# Connector enhancer of kinase suppressor of ras 2 (Cnksr2) in Mus musculus [Q80YA9]

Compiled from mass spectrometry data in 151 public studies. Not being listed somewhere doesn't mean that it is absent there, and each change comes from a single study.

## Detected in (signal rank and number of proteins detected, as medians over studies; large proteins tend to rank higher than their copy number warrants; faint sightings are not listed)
* prefrontal cortex [#850 of 5600 (4 studies, 470 to 1000)]
* cortex [#1000 of 4200 (1 study)]
* hippocampal graft (Homo sapiens with Mus musculus) [#1400 of 7600 (1 study)]
* hippocampus [#1100 of 4200 (39 studies, middle half 820 to 1300)]
* frontal cortex [#1200 of 5400 (2 studies, 1200 to 1300)]
* cerebral cortex [#1200 of 4800 (14 studies, middle half 1100 to 1500)]
* hippocampal CA pyramidal cell layer [#1100 of 3800 (1 study)]
* brain [#1500 of 5400 (39 studies, middle half 1100 to 2000)]
* striatum [#1600 of 5400 (8 studies, middle half 1200 to 2200)]
* mixed forebrain culture [#1300 of 3300 (1 study)]
* forebrain excitatory neurons [#1500 of 4700 (1 study)]
* hippocampal neurons [#2000 of 7300 (2 studies, 1300 to 2600)]
* cultured hippocampal neurons [#1700 of 4400 (1 study)]
* cerebellum [#2100 of 6300 (6 studies, 1800 to 2900)]
* olfactory bulb [#2000 of 5200 (2 studies, 1800 to 2100)]
* dentate gyrus granule cell layer [#1700 of 3700 (1 study)]
* hippocampal slice culture [#1200 of 1800 (1 study)]
* thalamus [#2800 of 8800 (1 study)]
* cortical neurons [#2200 of 5500 (6 studies, 740 to 3400)]
* dentate gyrus [#1900 of 3800 (2 studies, 1400 to 2400)]
* medial prefrontal cortex [#1500 of 2400 (1 study)]
* primary neurons [#3300 of 9200 (1 study)]
* cortico-hippocampal neurons [#2200 of 3800 (1 study)]
* kidney [#3400 of 8200 (2 studies, 2900 to 3900)]
* nucleus accumbens [#2900 of 5400 (1 study)]
* cortical neurons (Mus musculus with West Nile virus) [#2900 of 4800 (1 study)]
* hypothalamus [#3700 of 6700 (4 studies, 3200 to 4100)]
* retina [#3900 of 7300 (1 study)]
* spinal cord [#3900 of 6900 (1 study)]
* liver [#3700 of 5700 (3 studies, 2500 to 3700)]
* dorsal root ganglion [#5300 of 8800 (2 studies)]

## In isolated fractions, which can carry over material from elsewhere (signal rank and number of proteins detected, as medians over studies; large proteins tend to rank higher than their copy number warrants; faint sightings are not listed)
* hippocampus, synaptic membranes [#290 of 2900 (1 study)]
* cerebral cortex, synaptoneurosomes [#510 of 8600 (1 study)]
* hippocampus, P2 membrane fraction [#330 of 2900 (1 study)]
* prefrontal cortex, synaptic membranes [#350 of 3100 (1 study)]
* brain, membranes [#540 of 3900 (3 studies, 470 to 880)]
* hippocampus, FACS-sorted mossy fiber synaptosomes [#480 of 2400 (1 study)]
* striatum, synaptic membranes [#590 of 3000 (1 study)]
* brain, synaptic vesicles [#610 of 3100 (1 study)]
* cerebellum, synaptic membranes [#620 of 3000 (1 study)]
* brain and spinal cord, myelin [#870 of 4400 (1 study)]
* brain, synaptoneurosomes [#930 of 4300 (1 study)]
* hippocampus, synaptosomes [#1000 of 5000 (3 studies, 610 to 1400)]
* cerebral cortex, synaptosomes [#1400 of 6400 (2 studies, 780 to 2000)]
* hippocampus, cytosol [#1500 of 7800 (1 study)]
* cerebral cortex, cytosol [#1800 of 8200 (1 study)]

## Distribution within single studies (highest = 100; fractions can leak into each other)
* brain 100, liver 33, kidney 30
* hippocampus 100, cerebral cortex 87, cerebellum 35
* brain 100, kidney 36, liver 24
* hippocampus 100, frontal cortex 79, septum 49, olfactory bulb 43, down to tectum 20

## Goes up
* 4 weeks vs 1 week of age, in brain of C57BL/6J mice: 2.2× (n=9)
* P0 vs E17, in neocortex lysate of CD-1 mice: 2.9× (n=3)

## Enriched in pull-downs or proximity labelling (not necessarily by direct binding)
* anti-gephyrin antibody 3B11 pull-down vs control IgG pull-down, in pull-downs with anti-gephyrin or control binders from cortex and hippocampus lysates of adult C57BL/6J mice vs pull-downs with control IgG from cortex and hippocampus lysates of adult C57BL/6J mice: quantified only in 3B11 antibody (n=3, technical repeats)
* PSD95 turboID vs cytosolic turboID, in streptavidin pull-downs of biotinylated proteins from mouse cortical neurons: 6.6× (n=2)
* PSD95 turboID vs no turboID, in streptavidin pull-downs of biotinylated proteins from mouse cortical neurons: 15× (n=2)
* Myc-BirA*-TRIM9 deltaRING pull-down vs Myc-BirA* alone, in streptavidin pull-downs of biotinylated proteins from cultured mouse embryonic cortical neurons: 4.8× (n=2)
* Myc-BirA*-TRIM67 deltaRING pull-down vs Myc-BirA* alone, in streptavidin pull-downs of biotinylated proteins from cultured mouse embryonic cortical neurons: 7.2× (n=2)
* PSD95 BioID pull-down vs luciferase BioID control, in BioID streptavidin pull-downs from cultured mouse cortical neurons: 2.1× (n=3)
* PSD95 intrabody-TurboID vs control TurboID, wild-type mice, 1 month, in biotinylated proteins captured from hippocampal CA1 pyramidal neurons of mice: 5.5× (n=4)
* PSD95 intrabody-TurboID vs control TurboID, AppNL-G-F mice, 1 month, in biotinylated proteins captured from hippocampal CA1 pyramidal neurons of mice: 4.1× (n=4)
* PSD95 intrabody-TurboID vs control TurboID, wild-type mice, 6 months, in biotinylated proteins captured from hippocampal CA1 pyramidal neurons of mice: 4.6× (n=4)
* PSD95 intrabody-TurboID vs control TurboID, AppNL-G-F mice, 6 months, in biotinylated proteins captured from hippocampal CA1 pyramidal neurons of mice: 5.3× (n=4); this study has 3 more such comparisons
* PSD-targeted TurboID vs cytoplasmic TurboID, in streptavidin pull-downs from somatosensory cortex of Tlx3-Cre mice (layer 5 IT neurons): 7.9× (n=3)
* PSD-targeted TurboID vs no TurboID, in streptavidin pull-downs from somatosensory cortex of Sim1-Cre mice (layer 5 PT neurons): quantified only in Sim1 PSD (n=2)
* PSD-targeted TurboID vs cytoplasmic TurboID, in streptavidin pull-downs from somatosensory cortex of Sim1-Cre mice (layer 5 PT neurons): 6.2× (n=3)
* Anxa1-Cre APEX2 pull-down vs Cre-negative control, Lrrk2 G2019S vehicle, in streptavidin pull-downs of APEX2-biotinylated proteins from the substantia nigra pars compacta of adult mice with Anxa1-Cre-targeted dopamine neurons: 650× (n=3)

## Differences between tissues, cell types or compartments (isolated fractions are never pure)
* brain capillary fraction vs whole brain lysate, in Mus musculus: 2.1× lower (n=4)
* cerebellum vs hippocampus, males, in Mus musculus synaptic membranes: 2.1× lower (n=4)
* cerebellum vs frontal cortex, in Mus musculus: 2.1× lower (n=8)
* dentate gyrus granule cells vs CA pyramidal cells, in Mus musculus: 1.9× lower (n=2)
* kidney vs brain, in Mus musculus: 3.4× lower (n=2)
* kidney vs brain, in Mus musculus: 2.9× lower (n=2)
* liver vs brain, in Mus musculus: 3× lower (n=2)
* liver vs brain, in Mus musculus: 4.3× lower (n=2)

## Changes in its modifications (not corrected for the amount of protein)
* S325 phosphorylation (Q80YA9): high KCl (56 mM, 5 min) vs low KCl (5.6 mM, 5 min), in cultured hippocampal neurons from mouse embryos (DIV21): 1.8× lower (n=4)
* S335 phosphorylation (Q80YA9): pilocarpine-induced status epilepticus vs mock treatment, both 4 h after, diazepam given to both, in hippocampus of adult male C57BL/6N mice: 1.6× lower (n=4)
* S338 phosphorylation (Q80YA9): pilocarpine-induced status epilepticus vs mock treatment, both 4 h after, diazepam given to both, in hippocampus of adult male C57BL/6N mice: 1.4× lower (n=4)
* S338+T339 phosphorylation (Q80YA9): TrkC D240A;D242A knock-in vs wild type, in hippocampus of 4-week-old mice: 1.5× higher (n=4)
* S390 phosphorylation (Q80YA9): Fgfr2 lacking exon 18 vs full-length Fgfr2, in mouse NMuMG mammary epithelial cells stably expressing the indicated construct: 4.1× higher (n=4)
* S390 phosphorylation (Q80YA9): Fgfr2 lacking exon 18 fused to Bicc1 vs full-length Fgfr2 fused to Bicc1, in mouse NMuMG mammary epithelial cells stably expressing the indicated construct: 3× higher (n=3)
* S430 phosphorylation (Q80YA9): high KCl (56 mM, 5 min) vs low KCl (5.6 mM, 5 min), in cultured hippocampal neurons from mouse embryos (DIV21): 1.5× lower (n=4)
* S467 phosphorylation (Q80YA9): TrkC D240A;D242A knock-in vs wild type, in hippocampus of 4-week-old mice: 1.3× higher (n=4)
* S467 phosphorylation (Q80YA9): pilocarpine-induced status epilepticus vs mock treatment, both 4 h after, diazepam given to both, in hippocampus of adult male C57BL/6N mice: 1.5× higher (n=4)
* S467 phosphorylation (Q80YA9): pilocarpine-induced status epilepticus vs mock treatment, both 24 h after, diazepam given to both, in hippocampus of adult male C57BL/6N mice: 1.4× higher (n=4)
* S473 phosphorylation (Q80YA9): high KCl (56 mM, 5 min) vs low KCl (5.6 mM, 5 min), in cultured hippocampal neurons from mouse embryos (DIV21): 1.6× lower (n=4)
* S556 phosphorylation (Q80YA9): TrkC D240A;D242A knock-in vs wild type, in hippocampus of 4-week-old mice: 2× higher (n=4)
* S767 phosphorylation (Q80YA9): P301S (PS19) tauopathy model vs wild type, in brain (anterior left hemisphere) of mice: 2.6× higher (n=4)
* S808 phosphorylation (Q80YA9): high KCl (56 mM, 5 min) vs low KCl (5.6 mM, 5 min), in cultured hippocampal neurons from mouse embryos (DIV21): 1.4× lower (n=4)
* S906 phosphorylation (Q80YA9): Fgfr2 lacking exon 18 overexpression vs GFP, in mouse NMuMG mammary epithelial cells stably expressing the indicated construct: quantified only in Fgfr2-dE18 (n=4)
* S906 phosphorylation (Q80YA9): Fgfr2 lacking exon 18 vs full-length Fgfr2, in mouse NMuMG mammary epithelial cells stably expressing the indicated construct: 3.7× higher (n=4)
* S906 phosphorylation (Q80YA9): Fgfr2 lacking exon 18 fused to Bicc1 vs full-length Fgfr2 fused to Bicc1, in mouse NMuMG mammary epithelial cells stably expressing the indicated construct: 2.6× higher (n=3)
* T339 phosphorylation (Q80YA9): pilocarpine-induced status epilepticus vs mock treatment, both 4 h after, diazepam given to both, in hippocampus of adult male C57BL/6N mice: 1.6× lower (n=4)
* T431 phosphorylation (Q80YA9): TrkC D240A;D242A knock-in vs wild type, in cortex of 4-6 week-old mice: 1.4× higher (n=4)
* T431 phosphorylation (Q80YA9): high KCl (56 mM, 5 min) vs low KCl (5.6 mM, 5 min), in cultured hippocampal neurons from mouse embryos (DIV21): 2.3× lower (n=4)
* T431 phosphorylation (Q80YA9): TrkC D240A;D242A knock-in vs wild type, in hippocampus of 4-week-old mice: 1.7× higher (n=4)
* T431 phosphorylation (Q80YA9): pilocarpine-induced status epilepticus vs mock treatment, both 24 h after, diazepam given to both, in hippocampus of adult male C57BL/6N mice: 1.3× higher (n=4)
* T809 phosphorylation (Q80YA9): high KCl (56 mM, 5 min) vs low KCl (5.6 mM, 5 min), in cultured hippocampal neurons from mouse embryos (DIV21): 1.5× lower (n=4)
* T809 phosphorylation (Q80YA9): TrkC D240A;D242A knock-in vs wild type, in hippocampus of 4-week-old mice: 1.3× higher (n=4)
* Y434 phosphorylation (Q80YA9): pilocarpine-induced status epilepticus vs mock treatment, both 4 h after, diazepam given to both, in hippocampus of adult male C57BL/6N mice: 5.9× higher (n=4)
* Y509 phosphotyrosine (Q80YA9): Fgfr2 lacking exon 18 vs full-length Fgfr2, in mouse NMuMG mammary epithelial cells stably expressing the indicated construct: 5.7× higher (n=3)
* Y535 phosphotyrosine (Q80YA9): Fgfr2 lacking exon 18 vs full-length Fgfr2, in mouse NMuMG mammary epithelial cells stably expressing the indicated construct: quantified only in Fgfr2-dE18 (n=3)